**HexCer 18:1;O2/23:0;O**

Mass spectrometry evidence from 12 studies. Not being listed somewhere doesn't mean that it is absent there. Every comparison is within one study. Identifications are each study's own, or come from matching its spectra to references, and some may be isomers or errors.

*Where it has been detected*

cerebrum (Mus musculus)	2 studies
bone (Homo sapiens)	1 study
intestinal lumen (Homo sapiens)	1 study
stool (Homo sapiens)	1 study
superior frontal grey matter (Homo sapiens)	1 study
superior frontal white matter (Homo sapiens)	1 study
superior parietal grey matter (Homo sapiens)	1 study
superior parietal white matter (Homo sapiens)	1 study
hippocampus (Homo sapiens)	1 study
temporal cortex (Brodmann area 38) (Homo sapiens)	1 study
dorsolateral prefrontal cortex (Homo sapiens)	1 study
brain (Mesocricetus auratus)	1 study
brain (Mus musculus)	1 study
feces (Mus musculus)	1 study
lung (Mus musculus)	1 study
spinal cord (Mus musculus)	1 study
kidney (Rattus norvegicus)	1 study

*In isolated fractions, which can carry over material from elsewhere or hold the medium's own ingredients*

skeletal muscle, mitochondria (Mus musculus)	1 study